SIN3 transcription regulator family member A (Sin3a), Rattus norvegicus

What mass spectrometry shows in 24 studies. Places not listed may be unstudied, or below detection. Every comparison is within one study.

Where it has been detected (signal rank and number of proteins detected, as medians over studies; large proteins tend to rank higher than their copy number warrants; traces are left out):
  heart primordium  no. 890 of 7200 (1 study)
  NR8383 cells  no. 930 of 6000 (1 study)
  R28 cells  no. 850 of 4200 (1 study)
  neurointermediate lobe of pituitary  no. 1400 of 7400 (2 studies, 1300 to 1400)
  primitive heart tube  no. 1500 of 7100 (1 study)
  thymus  no. 1100 of 3800 (1 study)
  Sertoli cells  no. 1300 of 4400 (1 study)
  spermatocytes  no. 1900 of 4300 (1 study)
  heart  no. 2100 of 4600 (3 studies, 1700 to 3000)
  spermatids  no. 2000 of 4200 (1 study)
  kidney tubules  no. 2700 of 5900 (1 study)
  RCS cells  no. 2200 of 3400 (1 study)
  liver  no. 2700 of 5200 (2 studies, 1500 to 4000)
  astrocytes  no. 2300 of 3700 (1 study)
  glomerulus  no. 3100 of 6200 (1 study)
  INS-1E cells  no. 4000 of 10000 (1 study)
  INS-1 cells  no. 2900 of 5000 (1 study)
  testis  no. 3600 of 5600 (1 study)
  left atrium  no. 3600 of 5600 (1 study)
  kidney  no. 4300 of 7600 (2 studies, 3600 to 5000)
  left ventricle  no. 3600 of 5400 (1 study)
  cultured neuronal cells  no. 3900 of 6300 (1 study)
  right atrium  no. 3900 of 5700 (1 study)
  frontal cortex  no. 4700 of 6700 (1 study)

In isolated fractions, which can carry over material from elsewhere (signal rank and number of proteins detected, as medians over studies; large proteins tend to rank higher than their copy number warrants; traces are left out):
  INS-1E cells, nucleus  no. 1700 of 9300 (1 study)
  INS-1E cells, membranes  no. 1900 of 9300 (1 study)

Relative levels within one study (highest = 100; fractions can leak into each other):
  fractions of INS-1E cells: nucleus 100, membranes 65, whole 24, cytoplasm 3

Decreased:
  7-day myotubes vs undifferentiated myoblasts — membrane-enriched fraction of rat L6 myoblast cell line differentiated into myotubes — 1.4x (n=3)

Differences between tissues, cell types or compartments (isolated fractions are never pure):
  cytoplasm vs total lysate — Rattus norvegicus INS-1E cells — 9.1x lower (n=3)
  membrane fraction vs total lysate — Rattus norvegicus INS-1E cells — 2.2x higher (n=3)
  nucleus vs total lysate — Rattus norvegicus INS-1E cells — 4x higher (n=3)

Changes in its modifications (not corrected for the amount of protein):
  S277 phosphorylation (D3ZBP2): aripiprazole vs untreated — differentiated rat L6 myotubes — 2.7x lower (n=4)